H15 domain-containing protein (H1f3) in Mus musculus [Q3U292]

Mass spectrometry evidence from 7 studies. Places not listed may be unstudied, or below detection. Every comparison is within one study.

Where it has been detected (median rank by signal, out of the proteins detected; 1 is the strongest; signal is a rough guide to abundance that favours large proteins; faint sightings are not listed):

fibroblasts: rank 67 of 7900 (1 study)
synovial fluid: rank 100 of 2000 (1 study)
lung neutrophils: rank 760 of 3800 (1 study)
posterior presomitic mesoderm: rank 2000 of 7400 (1 study)
B cells: rank 2000 of 7500 (1 study)
anterior presomitic mesoderm: rank 2400 of 7500 (1 study)
somites: rank 2700 of 7500 (1 study)
prefrontal cortex: rank 3200 of 6200 (1 study)

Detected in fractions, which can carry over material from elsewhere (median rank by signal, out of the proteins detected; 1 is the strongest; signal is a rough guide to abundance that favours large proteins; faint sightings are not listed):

embryonic fibroblasts, chromatin gradient fraction 3: rank 42 of 990 (1 study)
embryonic fibroblasts, chromatin gradient fraction 4: rank 65 of 1900 (1 study)
embryonic fibroblasts, chromatin gradient fraction 2: rank 90 of 1900 (1 study)
embryonic fibroblasts, chromatin gradient fraction 5: rank 70 of 570 (1 study)